## NMDA receptor-regulated protein 1 (I79_007540), Cricetulus griseus

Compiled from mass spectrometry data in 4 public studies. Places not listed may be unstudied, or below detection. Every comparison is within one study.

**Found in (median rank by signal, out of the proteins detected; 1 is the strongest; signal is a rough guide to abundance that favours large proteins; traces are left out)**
CHO-K1 cells [no. 570 of 4400 (3 studies, 310 to 630)]
CHO-K1GS cells [no. 670 of 4700 (1 study)]

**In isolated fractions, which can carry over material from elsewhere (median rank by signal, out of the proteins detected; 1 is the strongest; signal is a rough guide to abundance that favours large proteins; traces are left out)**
CHO cells, subcellular fractions pooled [no. 1100 of 4600 (1 study)]